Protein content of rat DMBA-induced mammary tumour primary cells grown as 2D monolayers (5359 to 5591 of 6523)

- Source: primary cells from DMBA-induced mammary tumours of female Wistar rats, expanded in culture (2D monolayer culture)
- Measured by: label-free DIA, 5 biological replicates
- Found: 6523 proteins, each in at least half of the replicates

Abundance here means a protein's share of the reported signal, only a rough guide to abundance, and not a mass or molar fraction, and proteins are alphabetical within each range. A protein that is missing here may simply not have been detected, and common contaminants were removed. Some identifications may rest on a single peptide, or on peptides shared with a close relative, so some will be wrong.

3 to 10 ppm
gene name	description
AABR07048397.1	RRM domain-containing protein
Abcb8	Mitochondrial potassium channel ATP-binding subunit
Abhd17b	Alpha/beta hydrolase domain-containing protein 17B
AC132020.1	28S ribosomal protein S36, mitochondrial
Adat2	tRNA-specific adenosine deaminase 2
Aldh3b1	Aldehyde dehydrogenase family 3 member B1
Ankrd49	Ankrd49 protein
Aox1	Aldehyde oxidase 1
Ap3m2	AP-3 complex subunit mu-2
Ap4b1	AP complex subunit beta
Aph1a	Gamma-secretase subunit APH-1
Arhgef5	Rho guanine nucleotide exchange factor 5
Arid1a	AT-rich interaction domain 1A
Arl14ep	ARL14 effector protein
Arl6ip6	ADP-ribosylation factor-like protein 6-interacting protein 6
Bcl10	B-cell lymphoma/leukemia 10
Bcl7b	BAF chromatin remodeling complex subunit BCL7B
Bmp1	Metalloendopeptidase
Borcs8	BLOC-1 related complex subunit 8
Ccdc186	Coiled-coil domain containing 186
Ccny	Cyclin Y
Cdk13	Cyclin-dependent kinase 13
Cdk16	Cyclin-dependent kinase 16
Cdk2ap1	Cyclin-dependent kinase 2-associated protein
Cercam	Probable inactive glycosyltransferase 25 family member 3
Cers1	Ceramide synthase 1
Cfap298	Cilia- and flagella-associated protein 298
Chd3	DNA helicase
Ciao2b	Cytosolic iron-sulfur assembly component 2B
Clp1	Polyribonucleotide 5'-hydroxyl-kinase Clp1
Clybl	Citramalyl-CoA lyase, mitochondrial
Cnrip1	CB1 cannabinoid receptor-interacting protein 1
Colec12	Collectin-12
Crtc2	CREB-regulated transcription coactivator 2
Cuedc1	CUE domain containing 1
Cux1-ps1	Protein CASP
Cyp4f5	Cytochrome P450 4F5
D2hgdh	D-2-hydroxyglutarate dehydrogenase, mitochondrial
Dcun1d3	DCN1-like protein 3
Def6	DEF6 guanine nucleotide exchange factor
Dennd2a	DENN domain containing 2A
Derpc	Decreased expression in renal and prostate cancer protein
Desi2	Deubiquitinase DESI2
Dgka	Diacylglycerol kinase alpha
Dicer1	Endoribonuclease Dicer
Dip2c	Disco-interacting protein 2 homolog C
Dis3l	DIS3-like exonuclease 1
Dmac2	Distal membrane-arm assembly complex protein 2
Dnaaf2	Protein kintoun
Dnajb14	DnaJ heat shock protein family (Hsp40) member B14
Dock11	Dedicator of cytokinesis 11
Dsn1	DSN1 component of MIS12 kinetochore complex
E2f4	E2F transcription factor 4
Ears2	Probable glutamate--tRNA ligase, mitochondrial
Eed	Embryonic ectoderm development
Efnb2	Ephrin B2
Eppk1	Epiplakin 1
Evi5	Ecotropic viral integration site 5
Evi5l	Ecotropic viral integration site 5-like
Fam120b	Family with sequence similarity 120B
Fam219a	Family with sequence similarity 219, member A
Fgf2	Fibroblast growth factor 2
Fggy	FGGY carbohydrate kinase domain containing
Fkbpl	FK506-binding protein-like
Frk	Tyrosine-protein kinase FRK
Fzd7	Frizzled class receptor 7
Gabpb2	GA binding protein transcription factor subunit beta 2
Gadd45a	Growth arrest and DNA damage-inducible protein GADD45 alpha
Ggt5	Glutathione hydrolase 5 proenzyme
Gins4	DNA replication complex GINS protein SLD5
Glyr1	Cytokine-like nuclear factor N-PAC
Gm56451	Predicted gene, 56451
Gpalpp1	GPALPP motifs-containing protein 1
Gpatch11	G patch domain-containing protein 11
Gpn3	GPN-loop GTPase 3
Gpr15lg	Protein GPR15LG
Gpx1	Glutathione peroxidase 1
Grip1	Glutamate receptor-interacting protein 1
Gtf2h2	General transcription factor IIH subunit 2
H1f10	H1.10 linker histone
Haus1	HAUS augmin-like complex subunit 1
Haus4	HAUS augmin-like complex, subunit 4
Haus8	HAUS augmin-like complex subunit 8
Hip1r	Huntingtin interacting protein 1 related
Hmmr	Hyaluronan-mediated motility receptor
Homer1	Homer protein homolog 1
Idua	Alpha-L-iduronidase
Ift20	Intraflagellar transport 20
Igsf3	Immunoglobulin superfamily, member 3
Ints6	Integrator complex subunit 6
Itgb1bp1	Integrin subunit beta 1 binding protein 1
Itpk1	Inositol-tetrakisphosphate 1-kinase
Itpkc	Inositol-trisphosphate 3-kinase C
Itprid2	ITPR interacting domain containing 2
Kctd2	Potassium channel tetramerization domain containing 2
Leprotl1	Leptin receptor overlapping transcript-like 1
Lias	Lipoyl synthase, mitochondrial
Llph	Protein LLP homolog
LOC102552940	Small proline-rich protein 2H-like
Lpcat4	Lysophosphatidylcholine acyltransferase 4
Lrrc75a	Leucine rich repeat containing 75A
Map2k6	Mitogen-activated protein kinase kinase 6
Med20	Mediator of RNA polymerase II transcription subunit 20
Med23	Mediator of RNA polymerase II transcription subunit 23
Med29	Mediator of RNA polymerase II transcription subunit 29
Med7	Mediator of RNA polymerase II transcription subunit 7
Mfsd12	Major facilitator superfamily domain containing 12
Mmd	Monocyte to macrophage differentiation factor
Mmp19	Matrix metallopeptidase 19
Mmtag2	Multiple myeloma tumor-associated protein 2 homolog
Mrm3	Mitochondrial rRNA methyltransferase 3
Mrpl51	39S ribosomal protein L51, mitochondrial
Mrrf	Ribosome-recycling factor, mitochondrial
Mt1	Metallothionein-1
Mtcl1	Microtubule crosslinking factor 1
Mtfr1	Mitochondrial fission regulator 1
Mtmr10	Myotubularin related protein 10
Mtmr12	Myotubularin-related protein 12
Myo10	Unconventional myosin-X
Myo3b	Myosin IIIB
Myo6	Unconventional myosin-VI
Nacc1	Nucleus accumbens-associated protein 1
Nf2	Merlin
Nsmce2	E3 SUMO-protein ligase NSE2
Nsun5	NOP2/Sun RNA methyltransferase 5
Otud3	ubiquitinyl hydrolase 1
Oxa1l	OXA1L, mitochondrial inner membrane protein
P4ha3	Prolyl 4-hydroxylase subunit alpha-3
Pacc1	Proton-activated chloride channel
Pars2	Probable proline--tRNA ligase, mitochondrial
Patj	InaD-like protein
Peg10	Paternally expressed 10
Pex13	Peroxisomal membrane protein PEX13
Pid1	Phosphotyrosine interaction domain containing 1
Piezo1	Piezo-type mechanosensitive ion channel component 1
Pkmyt1	Protein kinase, membrane associated tyrosine/threonine 1
Plekhf1	Pleckstrin homology domain-containing family F member 1
Pnisr	PNN interacting serine and arginine rich protein
Pnpla7	Patatin-like phospholipase domain-containing protein 7
Pola2	DNA polymerase alpha subunit B
Pold4	DNA polymerase delta 4, accessory subunit
Ppan	Peter pan homolog
Ppp1r3f	Protein phosphatase 1 regulatory subunit 3F
Ppp1r3g	Protein phosphatase 1, regulatory subunit 3G
Ppp4r3b	Protein phosphatase 4, regulatory subunit 3B
Ppt2	Lysosomal thioesterase PPT2
Prkab2	5'-AMP-activated protein kinase subunit beta-2
Prxl2a	Peroxiredoxin-like 2A
Ptk2b	Protein-tyrosine kinase 2-beta
Pwp1	PWP1 homolog, endonuclein
Q4G008	Uncharacterized protein KIAA0930 homolog
Q5M951	UPF0688 protein C1orf174 homolog
Raf1	RAF proto-oncogene serine/threonine-protein kinase
Rbm33	RNA binding motif protein 33
Rbm42	RNA-binding protein 42
Rbp1	Retinol-binding protein 1
Rce1	CAAX prenyl protease 2
Rdh13	Retinol dehydrogenase 13
Rell1	RELT-like 1
Rfc1	Replication factor C subunit 1
Rmdn1	Regulator of microtubule dynamics protein 1
Rnf149	Ring finger protein 149
Rnf214	Ring finger protein 214
Robo1	Roundabout homolog 1
Rpp25l	Ribonuclease P/MRP subunit p25 like
Rpp38	Ribonuclease P/MRP subunit p38
Rrm2b	Ribonucleotide reductase regulatory TP53 inducible subunit M2B
RT1-M2	MHC class Ib antigen
Rtkn	Rhotekin
Samd4a	Protein Smaug homolog 1
Sat2	Spermidine/spermine N1-acetyltransferase family member 2
Scaf11	SR-related CTD-associated factor 11
Selenom	Selenoprotein M
Selenop	Selenoprotein P
Septin4	Septin-4
Serhl2	Serine hydrolase-like 2
Serinc3	Serine incorporator 3
Sesn2	Sestrin 2
Setx	Senataxin
Sipa1	Signal-induced proliferation-associated 1
Slc35a3	UDP-N-acetylglucosamine transporter
Slc39a10	Solute carrier family 39 member 10
Slc67a1	Solute carrier family 22 member 18
Smad5	Mothers against decapentaplegic homolog 5
Smg6	Telomerase-binding protein EST1A
Smg7	Nonsense-mediated mRNA decay factor
Smg8	Nonsense-mediated mRNA decay factor SMG8
Smim14	Small integral membrane protein 14
Smug1	Single-strand selective monofunctional uracil-DNA glycosylase
Snupn	Snurportin-1
Snx29	Sorting nexin 29
Son	SON DNA and RNA binding protein
Sptb	Spectrin beta chain
Ssh3	Protein phosphatase Slingshot homolog 3
Stk17b	Serine/threonine-protein kinase 17B
Syde1	Rho GTPase-activating protein SYDE1
Synrg	Synergin gamma
Tacc3	Transforming, acidic coiled-coil containing protein 3
Taf15	TATA-box binding protein associated factor 15
Tafazzin	Tafazzin family protein
Tbc1d22a	TBC1 domain family, member 22a
Tbx3	T-box transcription factor TBX3
Tcf12	Transcription factor 12
Tdp1	Tyrosyl-DNA phosphodiesterase 1
Tefm	Transcription elongation factor, mitochondrial
Tent5a	polynucleotide adenylyltransferase
Tfpi	Tissue factor pathway inhibitor
Tigar	TP53 induced glycolysis regulatory phosphatase
Tmem107	Transmembrane protein 107
Tmem186	Transmembrane protein 186
Tmem208	Transmembrane protein 208
Tmem50a	Transmembrane protein 50A
Tmppe	Transmembrane protein with metallophosphoesterase domain
Tnfrsf1b	Tumor necrosis factor receptor superfamily member 1B
Tpx2	TPX2, microtubule nucleation factor
Trrap	Transformation/transcription domain-associated protein
Tubgcp4	Gamma-tubulin complex component
Txndc11	Thioredoxin domain containing 11
Ubxn6	UBX domain protein 6
Usp13	Ubiquitin carboxyl-terminal hydrolase
Usp16	Ubiquitin carboxyl-terminal hydrolase 16
Vav2	Vav guanine nucleotide exchange factor 2
Vezt	Vezatin
Vps33b	Vacuolar protein sorting-associated protein 33B
Vps37b	VPS37B subunit of ESCRT-I
Wac	WW domain-containing adaptor with coiled-coil
Wdr43	WD repeat domain 43
Yipf2	Protein YIPF2
Zeb2	Zinc finger E-box binding homeobox 2
Zfp281	Zinc finger protein 281
Zfp771	Zinc finger protein 771
Zmynd8	Zinc finger, MYND-type containing 8
Znfx1	Zinc finger, NFX1-type containing 1